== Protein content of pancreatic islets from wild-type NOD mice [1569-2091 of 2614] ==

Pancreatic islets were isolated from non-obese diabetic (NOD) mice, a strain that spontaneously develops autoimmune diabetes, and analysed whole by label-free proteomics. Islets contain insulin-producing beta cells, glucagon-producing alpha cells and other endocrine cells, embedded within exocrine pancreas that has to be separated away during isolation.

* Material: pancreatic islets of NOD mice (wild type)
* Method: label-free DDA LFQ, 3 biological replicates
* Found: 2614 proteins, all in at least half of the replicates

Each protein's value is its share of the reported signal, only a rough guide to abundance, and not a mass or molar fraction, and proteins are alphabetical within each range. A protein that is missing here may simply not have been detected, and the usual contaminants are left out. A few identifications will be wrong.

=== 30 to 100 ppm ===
Symbol,Protein name
Aacs,Acetoacetyl-CoA synthetase
Abcb7,"Iron-sulfur clusters transporter ABCB7, mitochondrial"
Abcc9,ATP-binding cassette sub-family C member 9
Abcf1,ATP-binding cassette sub-family F member 1
Abhd12,Lysophosphatidylserine lipase ABHD12
Abhd15,Protein ABHD15
Abr,Active breakpoint cluster region-related protein
Acad10,Acyl-CoA dehydrogenase family member 10
Acin1,Apoptotic chromatin condensation inducer in the nucleus
Acot2,"Acyl-coenzyme A thioesterase 2, mitochondrial"
Acyp2,Acylphosphatase-2
Add1,Alpha-adducin
Adprs,ADP-ribosylhydrolase ARH3
Ago2,Protein argonaute-2
Ahsa1,Activator of 90 kDa heat shock protein ATPase homolog 1
Aip,AH receptor-interacting protein
Akap13,A-kinase anchor protein 13
Akap8,A-kinase anchor protein 8
Ampd2,AMP deaminase 2
Amt,"Aminomethyltransferase, mitochondrial"
Anapc2,Anaphase-promoting complex subunit 2
Ankh,Mineralization regulator ANKH
Anxa11,Annexin A11
Ap1s2,AP-1 complex subunit sigma-2
Ap3b1,AP-3 complex subunit beta-1
Ap3b2,AP-3 complex subunit beta-2
Apip,Methylthioribulose-1-phosphate dehydratase
Appl1,DCC-interacting protein 13-alpha
Aprt,Adenine phosphoribosyltransferase
Araf,Serine/threonine-protein kinase A-Raf
Arfgef2,Brefeldin A-inhibited guanine nucleotide-exchange protein 2
Arhgef1,Rho guanine nucleotide exchange factor 1
Armc10,Armadillo repeat-containing protein 10
Arsb,Arylsulfatase B
Asrgl1,Isoaspartyl peptidase/L-asparaginase
Atad3a,ATPase family AAA domain-containing protein 3A
Ate1,Arginyl-tRNA--protein transferase 1
Atg5,Autophagy protein 5
Atl2,Atlastin-2
Atp13a1,Endoplasmic reticulum transmembrane helix translocase
Atp1b3,Sodium/potassium-transporting ATPase subunit beta-3
Atp6ap2,Renin receptor
B3galt6,"Beta-1,3-galactosyltransferase 6"
Bag3,BAG family molecular chaperone regulator 3
Bckdha,"2-oxoisovalerate dehydrogenase subunit alpha, mitochondrial"
Bcl2l13,Bcl-2-like protein 13
Bclaf1,Bcl-2-associated transcription factor 1
Bcs1l,Mitochondrial chaperone BCS1
Bin1,Myc box-dependent-interacting protein 1
Bpnt2,"Golgi-resident adenosine 3',5'-bisphosphate 3'-phosphatase"
Brcc3,Lys-63-specific deubiquitinase BRCC36
Brox,BRO1 domain-containing protein BROX
Bsg,Basigin
Cab39,Calcium-binding protein 39
Camk1,Calcium/calmodulin-dependent protein kinase type 1
Capg,Macrophage-capping protein
Casp1,Caspase-1
Casr,Extracellular calcium-sensing receptor
Cavin1,Caveolae-associated protein 1
Ccdc22,Coiled-coil domain-containing protein 22
Ccdc47,PAT complex subunit CCDC47
Ccdc90b,"Coiled-coil domain-containing protein 90B, mitochondrial"
Cd151,CD151 antigen
Cdh1,Cadherin-1
Cdk5,Cyclin-dependent kinase 5
Cep83,Centrosomal protein of 83 kDa
Cetn2/Cetn1,Centrin-2
Cfdp1,Craniofacial development protein 1
Chchd4,Mitochondrial intermembrane space import and assembly protein 40
Ciapin1,Anamorsin
Cisd2,CDGSH iron-sulfur domain-containing protein 2
Clptm1,Putative lipid scramblase CLPTM1
Clptm1l,Lipid scramblase CLPTM1L
Cltrn,Collectrin
Clybl,"Citramalyl-CoA lyase, mitochondrial"
Cmbl,Carboxymethylenebutenolidase homolog
Cnn2,Calponin-2
Cnn3,Calponin-3
Cnp,"2',3'-cyclic-nucleotide 3'-phosphodiesterase"
Coa7,Cytochrome c oxidase assembly factor 7
Cog4,Conserved oligomeric Golgi complex subunit 4
Cog8,Conserved oligomeric Golgi complex subunit 8
Commd9,COMM domain-containing protein 9
Cops6,COP9 signalosome complex subunit 6
Cops7a,COP9 signalosome complex subunit 7a
Cops8,COP9 signalosome complex subunit 8
Copz2,Coatomer subunit zeta-2
Coq9,"Ubiquinone biosynthesis protein COQ9, mitochondrial"
Cpn1,Carboxypeptidase N catalytic chain
Cpne3,Copine-3
Crkl,Crk-like protein
Cryzl2,Quinone oxidoreductase-like protein 2
Csde1,Cold shock domain-containing protein E1
Cstf3,Cleavage stimulation factor subunit 3
Cth,Cystathionine gamma-lyase
Ctsl,Procathepsin L
Cul1,Cullin-1
Cul3,Cullin-3
Cyb5r1,NADH-cytochrome b5 reductase 1
Cybc1,Cytochrome b-245 chaperone 1
D2hgdh,"D-2-hydroxyglutarate dehydrogenase, mitochondrial"
Ddi2,Protein DDI1 homolog 2
Ddx21,Nucleolar RNA helicase 2
Ddx42,ATP-dependent RNA helicase DDX42
Ddx46,Probable ATP-dependent RNA helicase DDX46
Dennd4c,DENN domain-containing protein 4C
Denr,Density-regulated protein
Des,Desmin
Dguok,"Deoxyguanosine kinase, mitochondrial"
Dhcr7,7-dehydrocholesterol reductase
Dkc1,H/ACA ribonucleoprotein complex subunit DKC1
Dnaja4,DnaJ homolog subfamily A member 4
Dnajb2,DnaJ homolog subfamily B member 2
Dpp4,Dipeptidyl peptidase 4
Dpysl3,Dihydropyrimidinase-related protein 3
Drg1,Developmentally-regulated GTP-binding protein 1
Dtd1,D-aminoacyl-tRNA deacylase 1
Dtd2,D-aminoacyl-tRNA deacylase 2
Echdc1,Ethylmalonyl-CoA decarboxylase
Echdc3,"Enoyl-CoA hydratase domain-containing protein 3, mitochondrial"
Eci2,Enoyl-CoA delta isomerase 2
Ecpas,Proteasome adapter and scaffold protein ECM29
Eef1e1,Eukaryotic translation elongation factor 1 epsilon-1
Eefsec,Selenocysteine-specific elongation factor
Ehd2,EH domain-containing protein 2
Eif2a,Eukaryotic translation initiation factor 2A
Eif2b1,Translation initiation factor eIF2B subunit alpha
Eif2b2,Translation initiation factor eIF2B subunit beta
Eif2b5,Translation initiation factor eIF2B subunit epsilon
Eif4g2,Eukaryotic translation initiation factor 4 gamma 2
Elp1,Elongator complex protein 1
Emc1,ER membrane protein complex subunit 1
Emc7,Endoplasmic reticulum membrane protein complex subunit 7
Endod1,Endonuclease domain-containing 1 protein
Enoph1,Enolase-phosphatase E1
Enpp2,Autotaxin
Enpp5,Ectonucleotide pyrophosphatase/phosphodiesterase family member 5
Epb41,Protein 4.1
Ephx1,Epoxide hydrolase 1
Ermp1,Endoplasmic reticulum metallopeptidase 1
Ezr,Ezrin
Faah,Fatty-acid amide hydrolase 1
Faf1,FAS-associated factor 1
Fam114a2,Protein FAM114A2
Fam20b,Glycosaminoglycan xylosylkinase
Fam98a,Protein FAM98A
Fen1,Flap endonuclease 1
Fermt2,Fermitin family homolog 2
Fkbp5,Peptidyl-prolyl cis-trans isomerase FKBP5
Fkbp9,Peptidyl-prolyl cis-trans isomerase FKBP9
Fnta,Protein farnesyltransferase/geranylgeranyltransferase type-1 subunit alpha
Fpgt,Fucose-1-phosphate guanylyltransferase
Frzb,Secreted frizzled-related protein 3
Fscn1,Fascin
Fundc2,FUN14 domain-containing protein 2
Fxn,"Frataxin, mitochondrial"
Gak,Cyclin-G-associated kinase
Galns,N-acetylgalactosamine-6-sulfatase
Galnt2,Polypeptide N-acetylgalactosaminyltransferase 2
Gamt,Guanidinoacetate N-methyltransferase
Gap43,Neuromodulin
Gar1,H/ACA ribonucleoprotein complex subunit 1
Gatd1,Glutamine amidotransferase-like class 1 domain-containing protein 1
Gcdh,"Glutaryl-CoA dehydrogenase, mitochondrial"
Gclc,Glutamate--cysteine ligase catalytic subunit
Gdap1,Ganglioside-induced differentiation-associated protein 1
Gdap1l1,Ganglioside-induced differentiation-associated protein 1-like 1
Ggact,Gamma-glutamylaminecyclotransferase
Ggt1,Glutathione hydrolase 1 proenzyme
Glb1,Beta-galactosidase
Glt8d1,Glycosyltransferase 8 domain-containing protein 1
Gm2a,Ganglioside GM2 activator
Gmpr,GMP reductase 1
Gna13,Guanine nucleotide-binding protein subunit alpha-13
Gnpda2,Glucosamine-6-phosphate deaminase 2
Gnpnat1,Glucosamine 6-phosphate N-acetyltransferase
Golga3,Golgin subfamily A member 3
Golga4,Golgin subfamily A member 4
Golga5,Golgin subfamily A member 5
Gosr1,Golgi SNAP receptor complex member 1
Gosr2,Golgi SNAP receptor complex member 2
Gp2,Pancreatic secretory granule membrane major glycoprotein GP2
Gpc4,Glypican-4
Gpd1l,Glycerol-3-phosphate dehydrogenase 1-like protein
Gphn,Gephyrin
Gprasp1,G-protein coupled receptor-associated sorting protein 1
Gpsm1,G-protein-signaling modulator 1
Gpx4,Phospholipid hydroperoxide glutathione peroxidase GPX4
Gramd2b,GRAM domain-containing protein 2B
Grb2,Growth factor receptor-bound protein 2
Gsk3b,Glycogen synthase kinase-3 beta
Gsto1,Glutathione S-transferase omega-1
Gstt2,Glutathione S-transferase theta-2
Gtf2i,General transcription factor II-I
Gtpbp1,GTP-binding protein 1
Gusb,Beta-glucuronidase
H2bu2/H2bc26/H2bc21,H2B.U histone 2
Hbs1l,HBS1-like protein
Hcfc1,Host cell factor 1
Hdgfl2,Hepatoma-derived growth factor-related protein 2
Hdhd5,Haloacid dehalogenase-like hydrolase domain-containing 5
Hebp1,Heme-binding protein 1
Hgs,Hepatocyte growth factor-regulated tyrosine kinase substrate
Hmgcl,"Hydroxymethylglutaryl-CoA lyase, mitochondrial"
Hmgn1,Non-histone chromosomal protein HMG-14
Hmox2,Heme oxygenase 2
Hnrnpll,Heterogeneous nuclear ribonucleoprotein L-like
Hsdl1,Inactive hydroxysteroid dehydrogenase-like protein 1
Hspa12a,Heat shock 70 kDa protein 12A
Htra2/Htra4,"Serine protease HTRA2, mitochondrial"
Hypk,Huntingtin-interacting protein K
Idi1,Isopentenyl-diphosphate Delta-isomerase 1
Ids,Iduronate 2-sulfatase
Ifi205a/Ifi211,Interferon-activable protein 205-A
Ifi35,Interferon-induced 35 kDa protein homolog
Igf2r,Cation-independent mannose-6-phosphate receptor
Ik,Protein Red
Inpp1,Inositol polyphosphate 1-phosphatase
Irf2bp2,Interferon regulatory factor 2-binding protein 2
Ist1,IST1 homolog
Itfg1,T-cell immunomodulatory protein
Itgb2,Integrin beta-2
Jup,Junction plakoglobin
Kdelr1/Kdelr2,ER lumen protein-retaining receptor 1
Kiaa0513,Uncharacterized protein KIAA0513
Kif2a,Kinesin-like protein KIF2A
Klc2,Kinesin light chain 2
Kpna4,Importin subunit alpha-3
Krt19,"Keratin, type I cytoskeletal 19"
Ktn1,Kinectin
Lactb2,Endoribonuclease LACTB2
Lamtor1,Ragulator complex protein LAMTOR1
Lamtor3,Ragulator complex protein LAMTOR3
Lamtor5,Ragulator complex protein LAMTOR5
Lancl1,Glutathione S-transferase LANCL1
Lancl2,LanC-like protein 2
Lclat1,Lysocardiolipin acyltransferase 1
Lgals3,Galectin-3
Lgalsl,Galectin-related protein
Lima1,LIM domain and actin-binding protein 1
Lims1,LIM and senescent cell antigen-like-containing domain protein 1
Lman2l,VIP36-like protein
Lmf1,Lipase maturation factor 1
Lpl,Lipoprotein lipase
Lrpap1,Alpha-2-macroglobulin receptor-associated protein
Lrrc57,Leucine-rich repeat-containing protein 57
Lrrfip1,Leucine-rich repeat flightless-interacting protein 1
Lsm14a,Protein LSM14 homolog A
Lsm6,U6 snRNA-associated Sm-like protein LSm6
Luc7l3,Luc7-like protein 3
Lztfl1,Leucine zipper transcription factor-like protein 1
Macf1,"Microtubule-actin cross-linking factor 1, isoforms 1/2/3/4"
Macrod1,ADP-ribose glycohydrolase MACROD1
Magt1,Dolichyl-diphosphooligosaccharide--protein glycosyltransferase subunit MAGT1
Man2a1,Alpha-mannosidase 2
Man2b1,Lysosomal alpha-mannosidase
Man2b2,Epididymis-specific alpha-mannosidase
Man2c1,Alpha-mannosidase 2C1
Map2k4,Dual specificity mitogen-activated protein kinase kinase 4
Map3k15,Mitogen-activated protein kinase kinase kinase 15
Mapk14,Mitogen-activated protein kinase 14
Me2,"NAD-dependent malic enzyme, mitochondrial"
Mecr,"Enoyl-[acyl-carrier-protein] reductase, mitochondrial"
Mrpl12,Large ribosomal subunit protein bL12m
Msi2,RNA-binding protein Musashi homolog 2
Msln,Mesothelin
Msra,Mitochondrial peptide methionine sulfoxide reductase
Mt1,Metallothionein-1
Mta2,Metastasis-associated protein MTA2
Mtmr7,Phosphatidylinositol-3-phosphate phosphatase MTMR7
Mtmr9,Myotubularin-related protein 9
Mtnd5,NADH-ubiquinone oxidoreductase chain 5
Mtx1,Metaxin-1
Myh11,Myosin-11
Myo1c,Unconventional myosin-Ic
Myo5a,Unconventional myosin-Va
Naa15,"N-alpha-acetyltransferase 15, NatA auxiliary subunit"
Naa50,N-alpha-acetyltransferase 50
Nckap1,Nck-associated protein 1
Ndufb4,NADH dehydrogenase [ubiquinone] 1 beta subcomplex subunit 4
Ndufb8,"NADH dehydrogenase [ubiquinone] 1 beta subcomplex subunit 8, mitochondrial"
Ndufs7,"NADH dehydrogenase [ubiquinone] iron-sulfur protein 7, mitochondrial"
Necap1,Adaptin ear-binding coat-associated protein 1
Nedd4,E3 ubiquitin-protein ligase NEDD4
Nfkb1,Nuclear factor NF-kappa-B p105 subunit
Nfu1,"NFU1 iron-sulfur cluster scaffold homolog, mitochondrial"
Ngly1,Peptide-N(4)-(N-acetyl-beta-glucosaminyl)asparagine amidase
Nherf2,Na(+)/H(+) exchange regulatory cofactor NHE-RF2
Nhlrc3,NHL repeat-containing protein 3
Niban1,Protein Niban 1
Niban2,Protein Niban 2
Nif3l1,NIF3-like protein 1
Nisch,Nischarin
Nit1,Deaminated glutathione amidase
Nme3,Nucleoside diphosphate kinase 3
Nploc4,Nuclear protein localization protein 4 homolog
Nt5c2,Cytosolic purine 5'-nucleotidase
Nudt3,Diphosphoinositol polyphosphate phosphohydrolase 1
Nup35,Nucleoporin NUP35
Oat,"Ornithine aminotransferase, mitochondrial"
Ociad1,OCIA domain-containing protein 1
Ociad2,OCIA domain-containing protein 2
Ocrl,Inositol polyphosphate 5-phosphatase OCRL
Odr4,Protein odr-4 homolog
Opa3,Optic atrophy 3 protein homolog
Oxr1,Oxidation resistance protein 1
Oxsr1,Serine/threonine-protein kinase OSR1
Pacc1,Proton-activated chloride channel
Padi2,Protein-arginine deiminase type-2
Pbdc1,Protein PBDC1
Pcna,Proliferating cell nuclear antigen
Pcyox1,Prenylcysteine oxidase 1
Pcyox1l,Prenylcysteine oxidase 1-like
Pcyt1a/Pcyt1b,Choline-phosphate cytidylyltransferase A
Pdlim1,PDZ and LIM domain protein 1
Pds5b,Sister chromatid cohesion protein PDS5 homolog B
Pdx1,Pancreas/duodenum homeobox protein 1
Pecr,Peroxisomal trans-2-enoyl-CoA reductase
Peg3,Paternally-expressed gene 3 protein
Pfdn5,Prefoldin subunit 5
Pfkp,"ATP-dependent 6-phosphofructokinase, platelet type"
Pfn2,Profilin-2
Phf5a,PHD finger-like domain-containing protein 5A
Picalm,Phosphatidylinositol-binding clathrin assembly protein
Pih1d1,PIH1 domain-containing protein 1
Pitpnb,Phosphatidylinositol transfer protein beta isoform
Pklr,Pyruvate kinase PKLR
Plaa,Phospholipase A-2-activating protein
Pld4,5'-3' exonuclease PLD4
Plec,Plectin
Plek,Pleckstrin
Plrg1,Pleiotropic regulator 1
Pmpca,Mitochondrial-processing peptidase subunit alpha
Pmpcb,Mitochondrial-processing peptidase subunit beta
Pnpo,Pyridoxine-5'-phosphate oxidase
Pomgnt2,"Protein O-linked-mannose beta-1,4-N-acetylglucosaminyltransferase 2"
Pon3,Serum paraoxonase/lactonase 3
Ppm1g,Protein phosphatase 1G
Ppp1r12a,Protein phosphatase 1 regulatory subunit 12A
Ppp1r2,Protein phosphatase inhibitor 2
Ppp1r7,Protein phosphatase 1 regulatory subunit 7
Ppp2r5a,Serine/threonine-protein phosphatase 2A 56 kDa regulatory subunit alpha isoform
Ppp2r5c,Serine/threonine-protein phosphatase 2A 56 kDa regulatory subunit gamma isoform
Ppp3ca/Ppp3cb,Protein phosphatase 3 catalytic subunit alpha
Ppp5c,Serine/threonine-protein phosphatase 5
Prepl,Prolyl endopeptidase-like
Prkaa1,5'-AMP-activated protein kinase catalytic subunit alpha-1
Prkag1,5'-AMP-activated protein kinase subunit gamma-1
Prmt5,Protein arginine N-methyltransferase 5
Prnp,Major prion protein
Prpf31,U4/U6 small nuclear ribonucleoprotein Prp31
Prpf38a,Pre-mRNA-splicing factor 38A
Prpf40a,Pre-mRNA-processing factor 40 homolog A
Prpf8,Pre-mRNA-processing-splicing factor 8
Prps2,Ribose-phosphate pyrophosphokinase 2
Prpsap1,Phosphoribosyl pyrophosphate synthase-associated protein 1
Prxl2a,Peroxiredoxin-like 2A
Psme3,Proteasome activator complex subunit 3
Psmf1,Proteasome inhibitor PI31 subunit
Psmg1,Proteasome assembly chaperone 1
Pspc1,Paraspeckle component 1
Ptgr3,Prostaglandin reductase-3
Ptpn23,Tyrosine-protein phosphatase non-receptor type 23
Puf60,Poly(U)-binding-splicing factor PUF60
Pycr1,"Pyrroline-5-carboxylate reductase 1, mitochondrial"
Pycr3,Pyrroline-5-carboxylate reductase 3
Rab22a,Ras-related protein Rab-22A
Rab3gap2,Rab3 GTPase-activating protein non-catalytic subunit
Rab5b,Ras-related protein Rab-5B
Rabggta,Geranylgeranyl transferase type-2 subunit alpha
Rad21,Double-strand-break repair protein rad21 homolog
Rad23a,UV excision repair protein RAD23 homolog A
Ranbp2,E3 SUMO-protein ligase RanBP2
Rars2,"Probable arginine--tRNA ligase, mitochondrial"
Raver1,Ribonucleoprotein PTB-binding 1
Rbbp7,Histone-binding protein RBBP7
Rbbp9,Serine hydrolase RBBP9
Rbm25,RNA-binding protein 25
Rbm3,RNA-binding protein 3
Rcc1,Regulator of chromosome condensation
Rdh14,Retinol dehydrogenase 14
Rigi,Antiviral innate immune response receptor RIG-I
Rmdn3,Regulator of microtubule dynamics protein 3
Rnaset2b/Rnaset2a,Ribonuclease T2-B
Rock1,Rho-associated protein kinase 1
Rps24,Small ribosomal subunit protein eS24
Rragc/Rragd,Ras-related GTP-binding protein C
Rras/Rras2,Ras-related protein R-Ras
Rsl1d1,Ribosomal L1 domain-containing protein 1
Rsu1,Ras suppressor protein 1
Rufy1,RUN and FYVE domain-containing protein 1
Rusf1,RUS family member 1
S100a10,Protein S100-A10
S100a11,Protein S100-A11
Sart3,"Spliceosome associated factor 3, U4/U6 recycling protein"
Scamp3,Secretory carrier-associated membrane protein 3
Scfd2,Sec1 family domain-containing protein 2
Scpep1,Retinoid-inducible serine carboxypeptidase
Scyl1,N-terminal kinase-like protein
Seh1l,Nucleoporin SEH1
Sephs1,"Selenide, water dikinase 1"
Sephs2,"Selenide, water dikinase 2"
Septin5,Septin-5
Sh3glb1,Endophilin-B1
Sirt2,NAD-dependent protein deacetylase sirtuin-2
Skic8,Superkiller complex protein 8
Slc25a22,Mitochondrial glutamate carrier 1
Slc25a24,Mitochondrial adenyl nucleotide antiporter SLC25A24
Slc25a25/Slc25a23,Mitochondrial adenyl nucleotide antiporter SLC25A25
Slc35b2,Adenosine 3'-phospho 5'-phosphosulfate transporter 1
Slc35g2,Solute carrier family 35 member G2
Slc44a1,Choline transporter-like protein 1
Slk,STE20-like serine/threonine-protein kinase
Sltm,SAFB-like transcription modulator
Smap1,Stromal membrane-associated protein 1
Smarca4/Smarca2,SWI/SNF-related matrix-associated actin-dependent regulator of chromatin subfamily A member 4
Smarca5,SWI/SNF-related matrix-associated actin-dependent regulator of chromatin subfamily A member 5
Smarcd2,SWI/SNF-related matrix-associated actin-dependent regulator of chromatin subfamily D member 2
Smc3,Structural maintenance of chromosomes protein 3
Smndc1,Survival of motor neuron-related-splicing factor 30
Smu1,WD40 repeat-containing protein SMU1
Smug1,Single-strand selective monofunctional uracil DNA glycosylase
Snap23,Synaptosomal-associated protein 23
Snap29,Synaptosomal-associated protein 29
Snrnp40,U5 small nuclear ribonucleoprotein 40 kDa protein
Snrpf,Small nuclear ribonucleoprotein F
Src/Yes1,Proto-oncogene tyrosine-protein kinase Src
Srsf10,Serine/arginine-rich splicing factor 10
Srsf5,Serine/arginine-rich splicing factor 5
Ssrp1,FACT complex subunit SSRP1
Stat5b/Stat5a,Signal transducer and activator of transcription 5B
Stim1,Stromal interaction molecule 1
Stk26,Serine/threonine-protein kinase 26
Stk39,STE20/SPS1-related proline-alanine-rich protein kinase
Stoml2,"Stomatin-like protein 2, mitochondrial"
Stx1a,Syntaxin-1A
Stx3,Syntaxin-3
Stx5,Syntaxin-5
Stxbp3,Syntaxin-binding protein 3
Stxbp5,Syntaxin-binding protein 5
Sult1d1,Sulfotransferase 1 family member D1
Swap70,Switch-associated protein 70
Syk,Tyrosine-protein kinase SYK
Syn1,Synapsin-1
Syn2,Synapsin-2
Sypl1,Synaptophysin-like protein 1
Syt5,Synaptotagmin-5
Tapbpl,Tapasin-related protein
Tbc1d15,TBC1 domain family member 15
Tbc1d8b,TBC1 domain family member 8B
Tbca,Tubulin-specific chaperone A
Tbcb,Tubulin-folding cofactor B
Tcf25,Ribosome quality control complex subunit TCF25
Tcof1,Treacle protein
Tes,Testin
Tgoln2/Tgoln1,Trans-Golgi network integral membrane protein 2
Thoc2,THO complex subunit 2
Thyn1,Thymocyte nuclear protein 1
Timm17b,Mitochondrial import inner membrane translocase subunit Tim17-B
Timm44,Mitochondrial import inner membrane translocase subunit TIM44
Timm50,Mitochondrial import inner membrane translocase subunit TIM50
Tiprl,TIP41-like protein
Tjp1,Tight junction protein 1
Tmed2,Transmembrane emp24 domain-containing protein 2
Tmed8,Protein TMED8
Tmem30a,Cell cycle control protein 50A
Tmf1,TATA element modulatory factor
Tmx3,Protein disulfide-isomerase TMX3
Tnpo2,Transportin-2
Tom1l2,TOM1-like protein 2
Tomm34,Mitochondrial import receptor subunit TOM34
Tomm40,Mitochondrial import receptor subunit TOM40 homolog
Top1,DNA topoisomerase 1
Tor1b,Torsin-1B
Tp53bp1,TP53-binding protein 1
Tppp3,Tubulin polymerization-promoting protein family member 3
Tra2a,Transformer-2 protein homolog alpha
Trappc3,Trafficking protein particle complex subunit 3
Trim25,E3 ubiquitin/ISG15 ligase TRIM25
Tsfm,"Elongation factor Ts, mitochondrial"
Tsg101,Tumor susceptibility gene 101 protein
Tsnax,Translin-associated protein X
Ttc38,Tetratricopeptide repeat protein 38
Ttc39b,Tetratricopeptide repeat protein 39B
Ttll12,Tubulin--tyrosine ligase-like protein 12
Ttr,Transthyretin
Tubb4a,Tubulin beta-4A chain
Twf2,Twinfilin-2
Txlna,Alpha-taxilin
U2af1/U2af1l4,Splicing factor U2AF 35 kDa subunit
Uba3,NEDD8-activating enzyme E1 catalytic subunit
Uba6,Ubiquitin-like modifier-activating enzyme 6
Ubap2l,Ubiquitin-associated protein 2-like
Ube2o,(E3-independent) E2 ubiquitin-conjugating enzyme UBE2O
Ubtf,Nucleolar transcription factor 1
Ubxn1,UBX domain-containing protein 1
Ubxn4,UBX domain-containing protein 4
Uchl3/Uchl4,Ubiquitin carboxyl-terminal hydrolase isozyme L3
Uchl5,Ubiquitin carboxyl-terminal hydrolase isozyme L5
Upf1,Regulator of nonsense transcripts 1
Uqcr10,Cytochrome b-c1 complex subunit 9
Uqcrb,Cytochrome b-c1 complex subunit 7
Vac14,Protein VAC14 homolog
Vkorc1l1,Vitamin K epoxide reductase complex subunit 1-like protein 1
Vps16,Vacuolar protein sorting-associated protein 16 homolog
Vps37a,Vacuolar protein sorting-associated protein 37A
Vps45,Vacuolar protein sorting-associated protein 45
Vrk1,Serine/threonine-protein kinase VRK1
Vta1,Vacuolar protein sorting-associated protein VTA1 homolog
Vwa8,von Willebrand factor A domain-containing protein 8
Wdr11,WD repeat-containing protein 11
Wdr37,WD repeat-containing protein 37
Wdr5,WD repeat-containing protein 5
Xpnpep1,Xaa-Pro aminopeptidase 1
Xpo7,Exportin-7
Xrcc5,X-ray repair cross-complementing protein 5
Xrn2,5'-3' exoribonuclease 2
Yipf6,Protein YIPF6
Ythdf3,YTH domain-containing family protein 3
Zc3hav1,Zinc finger CCCH-type antiviral protein 1
Zfr,Zinc finger RNA-binding protein
Zranb2,Zinc finger Ran-binding domain-containing protein 2
Zscan21/Zfp62/Znf354c,Zinc finger and SCAN domain-containing protein 21